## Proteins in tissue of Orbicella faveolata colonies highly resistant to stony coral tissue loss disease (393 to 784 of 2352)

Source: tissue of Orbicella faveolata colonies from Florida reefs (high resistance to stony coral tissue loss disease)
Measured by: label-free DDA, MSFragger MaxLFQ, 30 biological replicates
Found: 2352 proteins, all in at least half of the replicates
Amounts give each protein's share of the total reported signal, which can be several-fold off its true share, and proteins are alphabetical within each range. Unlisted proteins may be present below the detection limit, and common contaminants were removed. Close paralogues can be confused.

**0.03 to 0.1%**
{"id": "AAU04450.2", "description": "cyan"}
{"id": "AGG36336.1", "description": "hypothetical"}
{"id": "PFX21640.1", "description": ""}
{"id": "PFX21775.1", "description": ""}
{"id": "PFX27024.1", "description": "Puromycin-sensitive"}
{"id": "PFX28186.1", "description": ""}
{"id": "PFX28312.1", "description": "Ras-like"}
{"id": "PFX28493.1", "description": "Dynein"}
{"id": "PFX28816.1", "description": "Ras-related"}
{"id": "PFX31509.1", "description": "Guanine"}
{"id": "RMX36777.1", "description": "hypothetical"}
{"id": "RMX42110.1", "description": "hypothetical"}
{"id": "RMX58868.1", "description": "hypothetical"}
{"id": "XP_015758532.1", "description": "putative aminopeptidase W07G4.4"}
{"id": "XP_015762832.1", "description": "copine-7-like"}
{"id": "XP_020600518.1", "description": "sodium/glucose cotransporter 5-like"}
{"id": "XP_020600756.1", "description": "collagen triple helix repeat-containing protein 1-like"}
{"id": "XP_020601260.1", "description": "CSC1-like protein ERD4"}
{"id": "XP_020601488.1", "description": "ubiquitin-conjugating enzyme E2 variant 2-like"}
{"id": "XP_020601579.1", "description": "60S ribosomal protein L27-like"}
{"id": "XP_020601589.1", "description": "ras-related protein Rab6"}
{"id": "XP_020602849.1", "description": "vacuolar protein sorting-associated protein 35-like"}
{"id": "XP_020603044.1", "description": "60S ribosomal protein L8-like"}
{"id": "XP_020603183.1", "description": "asparagine--tRNA ligase, cytoplasmic-like isoform X2"}
{"id": "XP_020603514.1", "description": "UTP--glucose-1-phosphate uridylyltransferase-like isoform X1"}
{"id": "XP_020603620.1", "description": "ras-related protein Rab-14"}
{"id": "XP_020603766.1", "description": "uncharacterized protein LOC110042734"}
{"id": "XP_020603859.1", "description": "uncharacterized protein LOC110042822"}
{"id": "XP_020603864.1", "description": "AP-2 complex subunit alpha-2-like"}
{"id": "XP_020603881.1", "description": "glutaredoxin-like"}
{"id": "XP_020603914.1", "description": "uncharacterized protein LOC110042874"}
{"id": "XP_020603952.1", "description": "ADP-ribosylation factor-like protein 8B-A"}
{"id": "XP_020604238.1", "description": "peptidyl-prolyl cis-trans isomerase FKBP2-like"}
{"id": "XP_020604324.1", "description": "maltase A2-like"}
{"id": "XP_020604458.1", "description": "putative glucose-6-phosphate 1-epimerase"}
{"id": "XP_020604487.1", "description": "tropomyosin beta chain-like"}
{"id": "XP_020604629.1", "description": "L-lactate dehydrogenase-like"}
{"id": "XP_020605063.1", "description": "severin-like"}
{"id": "XP_020605333.1", "description": "uncharacterized protein LOC110044149 isoform X1"}
{"id": "XP_020605336.1", "description": "uncharacterized protein LOC110044151"}
{"id": "XP_020605355.1", "description": "eukaryotic initiation factor 4A-I-like"}
{"id": "XP_020605389.1", "description": "uncharacterized protein LOC110044219 isoform X1"}
{"id": "XP_020605401.1", "description": "electron transfer flavoprotein subunit beta-like"}
{"id": "XP_020605646.1", "description": "sorbitol dehydrogenase-like"}
{"id": "XP_020605716.1", "description": "myotrophin-like"}
{"id": "XP_020605827.1", "description": "Na(+)/H(+) exchange regulatory cofactor NHE-RF1-like"}
{"id": "XP_020606057.1", "description": "ATP synthase subunit gamma, mitochondrial-like"}
{"id": "XP_020606677.1", "description": "adenylate kinase 2, mitochondrial-like"}
{"id": "XP_020606827.1", "description": "histidine triad nucleotide-binding protein 1-like"}
{"id": "XP_020606856.1", "description": "ornithine aminotransferase, mitochondrial-like"}
{"id": "XP_020606936.1", "description": "myosin-8-like"}
{"id": "XP_020607607.1", "description": "Golgi apparatus protein 1-like isoform X2"}
{"id": "XP_020607909.1", "description": "40S ribosomal protein S11-like"}
{"id": "XP_020608140.1", "description": "glutamic acid-rich protein-like"}
{"id": "XP_020608260.1", "description": "uncharacterized protein LOC110046888"}
{"id": "XP_020608280.1", "description": "chymotrypsinogen A-like isoform X1"}
{"id": "XP_020608341.1", "description": "isochorismatase domain-containing protein 1-like"}
{"id": "XP_020608464.1", "description": "nucleoside diphosphate kinase III, chloroplastic/mitochondrial-like"}
{"id": "XP_020608484.1", "description": "tight junction protein ZO-1-like isoform X1"}
{"id": "XP_020608493.1", "description": "neutral alpha-glucosidase AB-like isoform X1"}
{"id": "XP_020608550.1", "description": "glutamyl aminopeptidase-like"}
{"id": "XP_020608627.1", "description": "signal peptidase complex catalytic subunit SEC11A-like"}
{"id": "XP_020609407.1", "description": "actin-related protein 3"}
{"id": "XP_020609593.1", "description": "proteasome subunit beta type-5-like"}
{"id": "XP_020609629.1", "description": "cathepsin B-like cysteine proteinase 5"}
{"id": "XP_020609649.1", "description": "V-type proton ATPase catalytic subunit A-like"}
{"id": "XP_020609932.1", "description": "dorsal-ventral patterning tolloid-like protein 1"}
{"id": "XP_020610047.1", "description": "cathepsin Z-like"}
{"id": "XP_020610495.1", "description": "uncharacterized protein LOC110049067"}
{"id": "XP_020610526.1", "description": "collagen alpha-1(XXVIII) chain-like"}
{"id": "XP_020610690.1", "description": "basigin-like"}
{"id": "XP_020610748.1", "description": "60S ribosomal protein L9-like"}
{"id": "XP_020610898.1", "description": "xaa-Pro aminopeptidase 1-like isoform X1"}
{"id": "XP_020610949.1", "description": "death-associated protein kinase 2-like"}
{"id": "XP_020611075.1", "description": "uncharacterized protein LOC110049612"}
{"id": "XP_020611180.1", "description": "calretinin-like isoform X2"}
{"id": "XP_020611474.1", "description": "60S ribosomal protein L23"}
{"id": "XP_020611503.1", "description": "co-chaperone protein daf-41-like"}
{"id": "XP_020611587.1", "description": "protein disulfide-isomerase A4-like"}
{"id": "XP_020611764.1", "description": "sporulation-specific protein 15-like"}
{"id": "XP_020611856.1", "description": "uncharacterized protein LOC110050285"}
{"id": "XP_020611946.1", "description": "uncharacterized protein LOC110050369"}
{"id": "XP_020612133.1", "description": "deleted in malignant brain tumors 1 protein-like"}
{"id": "XP_020612145.1", "description": "60S ribosomal protein L15-like"}
{"id": "XP_020612675.1", "description": ""}
{"id": "XP_020612911.1", "description": "fibrillin-1-like"}
{"id": "XP_020613452.1", "description": "protein PRY1-like"}
{"id": "XP_020613462.1", "description": "uncharacterized protein LOC110051737 isoform X1"}
{"id": "XP_020613545.1", "description": "ubiquitin-conjugating enzyme E2 L3-like"}
{"id": "XP_020613934.1", "description": "endoplasmic reticulum resident protein 29-like"}
{"id": "XP_020614227.1", "description": "uncharacterized protein LOC110052435"}
{"id": "XP_020614368.1", "description": "dehydrogenase/reductase SDR family member 7-like"}
{"id": "XP_020614563.1", "description": "N-acetylated-alpha-linked acidic dipeptidase 2-like isoform X2"}
{"id": "XP_020614902.1", "description": "plasma membrane calcium-transporting ATPase 3-like isoform X1"}
{"id": "XP_020614932.1", "description": "40S ribosomal protein S26-like"}
{"id": "XP_020615144.1", "description": "tropomyosin-1, isoforms 9A/A/B-like"}
{"id": "XP_020615194.1", "description": "heterogeneous nuclear ribonucleoprotein K-like isoform X1"}
{"id": "XP_020615447.1", "description": "ras-related protein Rab-8A-like"}
{"id": "XP_020615516.1", "description": "uncharacterized protein LOC110053605"}
{"id": "XP_020615643.1", "description": "F-actin-capping protein subunit alpha-2-like"}
{"id": "XP_020615664.1", "description": "chitinase-3-like protein 1"}
{"id": "XP_020615825.1", "description": "allograft inflammatory factor 1-like"}
{"id": "XP_020616074.1", "description": "uncharacterized protein LOC110054081"}
{"id": "XP_020616353.1", "description": "myosin-2 essential light chain-like"}
{"id": "XP_020616404.1", "description": "40S ribosomal protein S13"}
{"id": "XP_020617133.1", "description": "NAD(P) transhydrogenase, mitochondrial-like"}
{"id": "XP_020617175.1", "description": "uncharacterized protein LOC110055137"}
{"id": "XP_020617202.1", "description": "acyl-CoA-binding protein-like"}
{"id": "XP_020617313.1", "description": "uncharacterized protein LOC110055275"}
{"id": "XP_020618070.1", "description": "surfeit locus protein 4 homolog"}
{"id": "XP_020618084.1", "description": "uncharacterized protein LOC110055988"}
{"id": "XP_020618097.1", "description": "quinone oxidoreductase-like"}
{"id": "XP_020618594.1", "description": "97 kDa heat shock protein-like"}
{"id": "XP_020618686.1", "description": "uncharacterized protein LOC110056526 isoform X1"}
{"id": "XP_020618761.1", "description": "uncharacterized protein LOC110056591"}
{"id": "XP_020619571.1", "description": "AP-1 complex subunit mu-1-like"}
{"id": "XP_020619612.1", "description": "uncharacterized protein LOC110057369"}
{"id": "XP_020619679.1", "description": "L-fucose kinase-like"}
{"id": "XP_020619768.1", "description": "vinculin-like"}
{"id": "XP_020619908.1", "description": "hsc70-interacting protein-like"}
{"id": "XP_020620022.1", "description": "cytochrome c"}
{"id": "XP_020620215.1", "description": "uncharacterized protein LOC110057947"}
{"id": "XP_020620559.1", "description": "V-type proton ATPase subunit"}
{"id": "XP_020620735.1", "description": "uncharacterized protein LOC110058423"}
{"id": "XP_020621087.1", "description": "SH3 domain-binding glutamic acid-rich-like protein 3"}
{"id": "XP_020621098.1", "description": "SH3 domain-binding glutamic acid-rich-like protein 3"}
{"id": "XP_020621130.1", "description": "collagen alpha-1(XIV) chain-like"}
{"id": "XP_020621638.1", "description": "dual serine/threonine and tyrosine protein kinase-like"}
{"id": "XP_020621877.1", "description": "tyrosine-protein phosphatase non-receptor type 11-like"}
{"id": "XP_020622229.1", "description": "dipeptidase 1-like isoform X1"}
{"id": "XP_020622268.1", "description": "fermitin family homolog 2-like"}
{"id": "XP_020622381.1", "description": "beta-ureidopropionase-like isoform X2"}
{"id": "XP_020622392.1", "description": "phosphoenolpyruvate phosphomutase isoform X1"}
{"id": "XP_020622396.1", "description": "aflatoxin B1 aldehyde reductase member 4-like"}
{"id": "XP_020622456.1", "description": "ectin-like"}
{"id": "XP_020623289.1", "description": "ATP synthase subunit O, mitochondrial-like"}
{"id": "XP_020623340.1", "description": "cathepsin B-like, partial"}
{"id": "XP_020623614.1", "description": "mitochondrial amidoxime reducing component 2-like"}
{"id": "XP_020623828.1", "description": "uncharacterized protein LOC110061329"}
{"id": "XP_020623829.1", "description": "uncharacterized protein LOC110061331"}
{"id": "XP_020623849.1", "description": "protein DD3-3-like"}
{"id": "XP_020624021.1", "description": "proteasome subunit alpha type-7-like"}
{"id": "XP_020624155.1", "description": "aconitate hydratase, mitochondrial-like"}
{"id": "XP_020624208.1", "description": "copine-8-like"}
{"id": "XP_020624383.1", "description": "N-acetylgalactosamine kinase-like"}
{"id": "XP_020624715.1", "description": "proteasome subunit alpha type-6"}
{"id": "XP_020624723.1", "description": "uncharacterized protein LOC110062194"}
{"id": "XP_020625354.1", "description": "ferric-chelate reductase 1-like"}
{"id": "XP_020625371.1", "description": "uncharacterized protein LOC110062763"}
{"id": "XP_020625412.1", "description": "pyruvate kinase PKM-like"}
{"id": "XP_020625898.1", "description": "peptidyl-prolyl cis-trans isomerase B-like"}
{"id": "XP_020625920.1", "description": "peptidyl-prolyl cis-trans isomerase B-like"}
{"id": "XP_020625923.1", "description": "RNA-binding protein Musashi homolog 2-like"}
{"id": "XP_020626128.1", "description": "myosin regulatory light polypeptide 9-like"}
{"id": "XP_020626346.1", "description": "uncharacterized protein LOC110063687"}
{"id": "XP_020626962.1", "description": "PH domain-containing protein DDB_G0267786-like"}
{"id": "XP_020627225.1", "description": "UV excision repair protein RAD23 homolog A-like isoform X2"}
{"id": "XP_020627321.1", "description": "clathrin light chain A-like"}
{"id": "XP_020627560.1", "description": "programmed cell death 6-interacting protein-like"}
{"id": "XP_020627619.1", "description": "60S ribosomal protein L11-like"}
{"id": "XP_020627833.1", "description": "uncharacterized protein LOC110065064"}
{"id": "XP_020628093.1", "description": "sushi, von Willebrand factor type A, EGF and pentraxin domain-containing protein 1-like"}
{"id": "XP_020628335.1", "description": "protein-glutamine gamma-glutamyltransferase K-like"}
{"id": "XP_020628366.1", "description": "uncharacterized protein LOC110065555"}
{"id": "XP_020628413.1", "description": "uncharacterized protein LOC110065604"}
{"id": "XP_020628673.1", "description": "allene oxide synthase-lipoxygenase protein-like isoform X1"}
{"id": "XP_020628702.1", "description": "N-terminal EF-hand calcium-binding protein 1-like"}
{"id": "XP_020629225.1", "description": "spliceosome RNA helicase Ddx39b"}
{"id": "XP_020629381.1", "description": "syntaxin-12-like"}
{"id": "XP_020629421.1", "description": "coadhesin-like isoform X1"}
{"id": "XP_020629837.1", "description": "vacuolar protein sorting-associated protein 29"}
{"id": "XP_020630177.1", "description": "nicotinamide phosphoribosyltransferase-like"}
{"id": "XP_020630189.1", "description": "uncharacterized protein LOC110067226"}
{"id": "XP_020630231.1", "description": "N-acetylated-alpha-linked acidic dipeptidase 2-like isoform X2"}
{"id": "XP_020630345.1", "description": "villin-1-like"}
{"id": "XP_020630361.1", "description": "uncharacterized protein LOC110067378 isoform X1"}
{"id": "XP_020630380.1", "description": "uncharacterized protein LOC110067393"}
{"id": "XP_020630420.1", "description": "S-formylglutathione hydrolase-like"}
{"id": "XP_020630483.1", "description": "vigilin-like"}
{"id": "XP_020630702.1", "description": "40S ribosomal protein S7-like"}
{"id": "XP_020630777.1", "description": "uncharacterized protein LOC110067786"}
{"id": "XP_020630783.1", "description": "coadhesin-like"}
{"id": "XP_020630814.1", "description": "coadhesin-like"}
{"id": "XP_020631017.1", "description": "UDP-N-acetylhexosamine pyrophosphorylase-like"}
{"id": "XP_020631087.1", "description": "dolichyl-diphosphooligosaccharide--protein glycosyltransferase subunit STT3A"}
{"id": "XP_020631472.1", "description": "ras-like"}
{"id": "XP_020631576.1", "description": "myosin-2 essential light chain-like"}
{"id": "XP_020631610.1", "description": "uncharacterized protein LOC110068562"}
{"id": "XP_020632080.1", "description": "heat shock cognate 71 kDa protein-like"}
{"id": "XP_020632180.1", "description": "proliferation-associated protein 2G4-like"}
{"id": "XP_020632405.1", "description": "collagen alpha-1(I) chain-like"}
{"id": "XP_020632485.1", "description": "glutamine synthetase 2 cytoplasmic-like isoform X1"}
{"id": "XP_020632630.1", "description": "transmembrane 9 superfamily member 2-like isoform X2"}
{"id": "XP_020632673.1", "description": "saccharopine dehydrogenase-like oxidoreductase"}
{"id": "XP_020632894.1", "description": "enoyl-CoA hydratase, mitochondrial-like"}
{"id": "XP_027044591.1", "description": "isocitrate dehydrogenase"}
{"id": "XP_027054444.1", "description": "trifunctional enzyme subunit beta, mitochondrial-like"}

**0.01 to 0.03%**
{"id": "ABN13648.1", "protein": "histone"}
{"id": "PFX17300.1", "protein": "Small"}
{"id": "PFX20510.1", "protein": "Ribonuclease"}
{"id": "PFX27364.1", "protein": "T-complex"}
{"id": "PFX27895.1", "protein": "Ras-related"}
{"id": "PFX30526.1", "protein": "Small"}
{"id": "PFX30960.1", "protein": "Proteasome"}
{"id": "PFX34652.1", "protein": "Phosphatidylinositol-binding"}
{"id": "PFX34915.1", "protein": "Ras-related"}
{"id": "QDM39304.1", "protein": "beta-tubulin,"}
{"id": "RMX35782.1", "protein": "hypothetical"}
{"id": "RMX37334.1", "protein": "hypothetical"}
{"id": "RMX37974.1", "protein": "hypothetical"}
{"id": "RMX38767.1", "protein": "hypothetical"}
{"id": "RMX40574.1", "protein": "hypothetical"}
{"id": "RMX41568.1", "protein": "hypothetical"}
{"id": "RMX42103.1", "protein": "hypothetical"}
{"id": "RMX44689.1", "protein": "hypothetical"}
{"id": "RMX50762.1", "protein": "hypothetical"}
{"id": "RMX55311.1", "protein": "hypothetical"}
{"id": "RMX59297.1", "protein": "hypothetical"}
{"id": "RMX59304.1", "protein": "hypothetical"}
{"id": "XP_015750661.1", "protein": "beta-enolase-like, partial"}
{"id": "XP_015776164.1", "protein": "prohibitin-2-like"}
{"id": "XP_015780439.1", "protein": "small nuclear ribonucleoprotein Sm D1-like"}
{"id": "XP_020600474.1", "protein": "uncharacterized protein LOC110039679"}
{"id": "XP_020600724.1", "protein": "serine hydroxymethyltransferase, mitochondrial-like"}
{"id": "XP_020600758.1", "protein": "cytochrome b-c1 complex subunit Rieske, mitochondrial-like"}
{"id": "XP_020600862.1", "protein": "threonine--tRNA ligase, cytoplasmic-like"}
{"id": "XP_020600870.1", "protein": "calcium-binding protein 39-like"}
{"id": "XP_020600993.1", "protein": "uncharacterized protein LOC110040137"}
{"id": "XP_020601134.1", "protein": "superoxide dismutase"}
{"id": "XP_020601548.1", "protein": "dolichol-phosphate mannosyltransferase subunit 1-like isoform X1"}
{"id": "XP_020601612.1", "protein": "sorting nexin-6-like"}
{"id": "XP_020601628.1", "protein": "probable steroid-binding protein 3"}
{"id": "XP_020601793.1", "protein": "uncharacterized protein LOC110040865"}
{"id": "XP_020601859.1", "protein": "erlin-1-like"}
{"id": "XP_020601872.1", "protein": "sodium- and chloride-dependent"}
{"id": "XP_020601888.1", "protein": "protein phosphatase 1 regulatory subunit 12C-like"}
{"id": "XP_020602016.1", "protein": "sodium/potassium-transporting ATPase subunit alpha-like"}
{"id": "XP_020602859.1", "protein": "gamma-interferon-inducible lysosomal thiol reductase-like"}
{"id": "XP_020603445.1", "protein": "uncharacterized protein LOC110042419"}
{"id": "XP_020603512.1", "protein": "uncharacterized protein LOC110042473"}
{"id": "XP_020603626.1", "protein": "uncharacterized protein LOC110042603"}
{"id": "XP_020603713.1", "protein": "2,3-bisphosphoglycerate-independent phosphoglycerate mutase-like"}
{"id": "XP_020604242.1", "protein": "3-hydroxyanthranilate 3,4-dioxygenase-like"}
{"id": "XP_020604414.1", "protein": "uncharacterized protein LOC110043310"}
{"id": "XP_020604748.1", "protein": "60S ribosomal protein L10a-like"}
{"id": "XP_020604767.1", "protein": "lysosomal alpha-mannosidase-like"}
{"id": "XP_020605013.1", "protein": "transcriptional activator protein Pur-alpha-like"}
{"id": "XP_020605489.1", "protein": "FK506-binding protein 2-like"}
{"id": "XP_020605916.1", "protein": "transcription factor A, mitochondrial-like"}
{"id": "XP_020606964.1", "protein": "sodium-coupled monocarboxylate transporter 1-like"}
{"id": "XP_020607069.1", "protein": "myoferlin-like"}
{"id": "XP_020607401.1", "protein": "epididymal secretory protein E1-like"}
{"id": "XP_020607511.1", "protein": "alcohol dehydrogenase"}
{"id": "XP_020607515.1", "protein": "epoxide hydrolase 4-like"}
{"id": "XP_020607641.1", "protein": "hexokinase-2-like"}
{"id": "XP_020607764.1", "protein": "flotillin-2a-like"}
{"id": "XP_020607796.1", "protein": "serine/threonine-protein phosphatase alpha-2 isoform"}
{"id": "XP_020607892.1", "protein": "guanylate-binding protein 6-like"}
{"id": "XP_020607931.1", "protein": "histone H1-delta-like"}
{"id": "XP_020608020.1", "protein": "sushi, von Willebrand factor type A, EGF and pentraxin domain-containing protein 1-like"}
{"id": "XP_020608040.1", "protein": "coatomer subunit beta'-like, partial"}
{"id": "XP_020608673.1", "protein": "syntenin-1-like"}
{"id": "XP_020608926.1", "protein": "glyoxylate reductase/hydroxypyruvate reductase-like"}
{"id": "XP_020609361.1", "protein": "cytochrome P450 20A1-like"}
{"id": "XP_020609426.1", "protein": "putative bifunctional amine oxidase DDB_G0291301"}
{"id": "XP_020609870.1", "protein": "peptidyl-prolyl cis-trans isomerase FKBP1A-like"}
{"id": "XP_020610145.1", "protein": "zeta-sarcoglycan-like"}
{"id": "XP_020610332.1", "protein": "lupus La protein-like"}
{"id": "XP_020610339.1", "protein": "methylmalonate-semialdehyde dehydrogenase [acylating], mitochondrial-like"}
{"id": "XP_020610400.1", "protein": "endophilin-B1-like"}
{"id": "XP_020610515.1", "protein": "uncharacterized protein LOC110049087"}
{"id": "XP_020610585.1", "protein": "protein scribble homolog, partial"}
{"id": "XP_020610759.1", "protein": "coatomer subunit alpha-like"}
{"id": "XP_020610760.1", "protein": "GDP-L-fucose synthase-like"}
{"id": "XP_020610946.1", "protein": "uncharacterized protein LOC110049494 isoform X1"}
{"id": "XP_020611172.1", "protein": "dolichyl-diphosphooligosaccharide--protein glycosyltransferase subunit DAD1-like"}
{"id": "XP_020611296.1", "protein": "angiotensin-converting enzyme-like"}
{"id": "XP_020611539.1", "protein": "oncoprotein-induced transcript 3 protein-like"}
{"id": "XP_020611541.1", "protein": "oncoprotein-induced transcript 3 protein-like, partial"}
{"id": "XP_020611546.1", "protein": "kielin/chordin-like protein"}
{"id": "XP_020611578.1", "protein": "uncharacterized protein LOC110050049 isoform X1"}
{"id": "XP_020611683.1", "protein": "long-chain-fatty-acid--CoA ligase 1-like"}
{"id": "XP_020611762.1", "protein": "centrosomal protein of 290 kDa-like isoform X1"}
{"id": "XP_020611787.1", "protein": "retinol dehydrogenase 8-like isoform X3"}
{"id": "XP_020611846.1", "protein": "GTP:AMP phosphotransferase AK3, mitochondrial-like"}
{"id": "XP_020611905.1", "protein": "ADP-ribosylation factor-like protein 3"}
{"id": "XP_020611987.1", "protein": "myosin regulatory light chain 12A-like"}
{"id": "XP_020612038.1", "protein": "serine--tRNA ligase, cytoplasmic-like"}
{"id": "XP_020612261.1", "protein": "heterogeneous nuclear ribonucleoprotein A3 homolog 2-like"}
{"id": "XP_020612262.1", "protein": "heterogeneous nuclear ribonucleoprotein A0-like"}
{"id": "XP_020612678.1", "protein": "sushi, von Willebrand factor type A, EGF and pentraxin domain-containing protein 1-like"}
{"id": "XP_020612707.1", "protein": "V-type proton ATPase subunit B"}
{"id": "XP_020613373.1", "protein": "dynein light chain roadblock-type 2"}
{"id": "XP_020613743.1", "protein": "tropomyosin-like"}
{"id": "XP_020613965.1", "protein": "uncharacterized protein LOC110052179"}
{"id": "XP_020614075.1", "protein": "pterin-4-alpha-carbinolamine dehydratase 2-like"}
{"id": "XP_020614234.1", "protein": "ADP-ribosylation factor 3-like"}
{"id": "XP_020614595.1", "protein": "60S ribosomal protein L35a-like"}
{"id": "XP_020614944.1", "protein": "prohibitin-like"}
{"id": "XP_020615231.1", "protein": "tropomyosin-like"}
{"id": "XP_020615240.1", "protein": "puromycin-sensitive aminopeptidase-like"}
{"id": "XP_020615382.1", "protein": "uncharacterized protein LOC110053486"}
{"id": "XP_020615482.1", "protein": "selenium-binding protein 1-like isoform X1"}
{"id": "XP_020615505.1", "protein": "talin-2-like"}
{"id": "XP_020615506.1", "protein": "talin-2-like"}
{"id": "XP_020615945.1", "protein": "probable peptidyl-tRNA hydrolase 2"}
{"id": "XP_020616161.1", "protein": "proteasome subunit beta type-4-like"}
{"id": "XP_020616292.1", "protein": "60S acidic ribosomal protein P2-like"}
{"id": "XP_020616643.1", "protein": "protein DJ-1-like"}
{"id": "XP_020616939.1", "protein": "pyridoxal-dependent decarboxylase domain-containing protein 1-like"}
{"id": "XP_020617149.1", "protein": "succinate dehydrogenase [ubiquinone] flavoprotein subunit, mitochondrial-like, partial"}
{"id": "XP_020617210.1", "protein": "heterogeneous nuclear ribonucleoprotein U-like protein 1 isoform X2"}
{"id": "XP_020617666.1", "protein": "ubiquitin-like modifier-activating enzyme 5"}
{"id": "XP_020618094.1", "protein": "60S ribosomal protein L28-like"}
{"id": "XP_020618237.1", "protein": "stress-induced-phosphoprotein 1-like isoform X1"}
{"id": "XP_020618281.1", "protein": "uncharacterized protein LOC110056176"}
{"id": "XP_020618304.1", "protein": "putative acyl-coenzyme A oxidase 3.2, peroxisomal"}
{"id": "XP_020618317.1", "protein": "adipocyte plasma membrane-associated protein-like isoform X1"}
{"id": "XP_020618582.1", "protein": "microtubule-associated protein RP/EB family member 1-like"}
{"id": "XP_020618718.1", "protein": "allene oxide synthase-lipoxygenase protein-like isoform X1"}
{"id": "XP_020618725.1", "protein": "ubiquitin-like modifier-activating enzyme 1"}
{"id": "XP_020618911.1", "protein": "uncharacterized protein LOC110056738 isoform X1"}
{"id": "XP_020619021.1", "protein": "apoptosis-inducing factor 3-like"}
{"id": "XP_020619028.1", "protein": "pyruvate carboxylase, mitochondrial-like"}
{"id": "XP_020619142.1", "protein": "prostasin-like"}
{"id": "XP_020619159.1", "protein": "guanylate kinase-like"}
{"id": "XP_020619224.1", "protein": "transmembrane protease serine 9-like isoform X2"}
{"id": "XP_020619463.1", "protein": "uncharacterized protein LOC110057218"}
{"id": "XP_020619704.1", "protein": "uncharacterized protein LOC110057460"}
{"id": "XP_020619852.1", "protein": "signal peptidase complex subunit 3-like"}
{"id": "XP_020620720.1", "protein": "60S ribosomal protein L5-like"}
{"id": "XP_020621085.1", "protein": "ATP-dependent 6-phosphofructokinase, muscle type-like"}
{"id": "XP_020621108.1", "protein": "receptor expression-enhancing protein 5-like"}
{"id": "XP_020621221.1", "protein": "nesprin-1-like isoform X1"}
{"id": "XP_020621616.1", "protein": "barrier-to-autointegration factor-like"}
{"id": "XP_020622039.1", "protein": "coadhesin-like"}
{"id": "XP_020622226.1", "protein": "peroxiredoxin 1-like"}
{"id": "XP_020622228.1", "protein": "dipeptidase 1-like"}
{"id": "XP_020622389.1", "protein": "ectonucleoside triphosphate diphosphohydrolase 1-like"}
{"id": "XP_020622615.1", "protein": "purine nucleoside phosphorylase-like"}
{"id": "XP_020622761.1", "protein": "unconventional myosin-VI-like"}
{"id": "XP_020622800.1", "protein": "coadhesin-like isoform X2"}
{"id": "XP_020622911.1", "protein": "translocon-associated protein subunit delta-like"}
{"id": "XP_020622933.1", "protein": "serine/threonine-protein phosphatase 2B catalytic subunit alpha isoform-like"}
{"id": "XP_020623219.1", "protein": "myosin-2 essential light chain-like"}
{"id": "XP_020623282.1", "protein": "serine/arginine-rich splicing factor 5-like"}
{"id": "XP_020623328.1", "protein": "serine/threonine-protein phosphatase 2A 65 kDa regulatory subunit A beta isoform-like"}
{"id": "XP_020623869.1", "protein": "protein DD3-3-like"}
{"id": "XP_020623904.1", "protein": "cilia- and flagella-associated protein 58-like"}
{"id": "XP_020623920.1", "protein": "uncharacterized protein LOC110061423"}
{"id": "XP_020624072.1", "protein": "lactoylglutathione lyase-like"}
{"id": "XP_020624370.1", "protein": "embryonic protein UVS.2-like"}
{"id": "XP_020624722.1", "protein": "vitellogenin-like"}
{"id": "XP_020624852.1", "protein": "alpha-aminoadipic semialdehyde dehydrogenase-like"}
{"id": "XP_020625073.1", "protein": "acetylcholinesterase-like"}
{"id": "XP_020625121.1", "protein": "proteasome subunit beta type-1-like"}
{"id": "XP_020625427.1", "protein": "programmed cell death protein 6-like"}
{"id": "XP_020625515.1", "protein": "60S ribosomal protein L3-like"}
{"id": "XP_020625527.1", "protein": "guanine nucleotide-binding protein subunit alpha-13-like"}
{"id": "XP_020625866.1", "protein": ""}
{"id": "XP_020625957.1", "protein": "40S ribosomal protein S15-like"}
{"id": "XP_020626386.1", "protein": "succinate dehydrogenase [ubiquinone] iron-sulfur subunit, mitochondrial-like"}
{"id": "XP_020627100.1", "protein": "protein NipSnap homolog 1-like"}
{"id": "XP_020627238.1", "protein": "cAMP-dependent protein kinase catalytic subunit alpha-like"}
{"id": "XP_020627384.1", "protein": "40S ribosomal protein S18"}
{"id": "XP_020627576.1", "protein": "uncharacterized protein LOC110064817 isoform X2"}
{"id": "XP_020627630.1", "protein": "RAC-gamma serine/threonine-protein kinase-like"}
{"id": "XP_020628188.1", "protein": "uncharacterized protein LOC110065394"}
{"id": "XP_020628358.1", "protein": "uncharacterized protein LOC110065549"}
{"id": "XP_020628468.1", "protein": "inorganic pyrophosphatase-like"}
{"id": "XP_020628717.1", "protein": "allene oxide synthase-lipoxygenase protein-like"}
{"id": "XP_020628720.1", "protein": "mRNA cap guanine-N7 methyltransferase-like"}
{"id": "XP_020629143.1", "protein": "bleomycin hydrolase-like"}
{"id": "XP_020629314.1", "protein": "ubiquitin-conjugating enzyme E2-17 kDa"}
{"id": "XP_020629347.1", "protein": "CDGSH iron-sulfur domain-containing protein 2 homolog A-like isoform X1"}
{"id": "XP_020629349.1", "protein": "CDGSH iron-sulfur domain-containing protein 2A-like"}
{"id": "XP_020629386.1", "protein": "serine/threonine-protein phosphatase 6 regulatory subunit 3-like"}
{"id": "XP_020629525.1", "protein": "B-cell receptor-associated protein 31-like"}
{"id": "XP_020629872.1", "protein": "gamma-glutamyltranspeptidase 1-like"}
{"id": "XP_020630479.1", "protein": "proteasome subunit beta type-6-like"}
{"id": "XP_020630589.1", "protein": "protocadherin-like protein"}
{"id": "XP_020630775.1", "protein": "serine/threonine kinase-like domain-containing protein STKLD1"}
{"id": "XP_020630784.1", "protein": "phosphatidylinositol-binding clathrin assembly protein LAP-like"}
{"id": "XP_020631026.1", "protein": "uncharacterized protein LOC110068006"}
{"id": "XP_020631331.1", "protein": "neuropilin-2-like"}
{"id": "XP_020631442.1", "protein": "60S ribosomal protein L18a-like"}
{"id": "XP_020631490.1", "protein": "cytoplasmic dynein 1 heavy chain 1-like"}
{"id": "XP_020631684.1", "protein": "thioredoxin-like isoform X1"}
{"id": "XP_022795630.1", "protein": "spectrin beta chain, non-erythrocytic 1-like isoform X1"}
{"id": "XP_027046663.1", "protein": "succinate dehydrogenase [ubiquinone] flavoprotein subunit, mitochondrial-like"}
{"id": "XP_027058757.1", "protein": "calnexin-like"}
{"id": "XP_029181078.1", "protein": "cullin-associated NEDD8-dissociated protein 1-like"}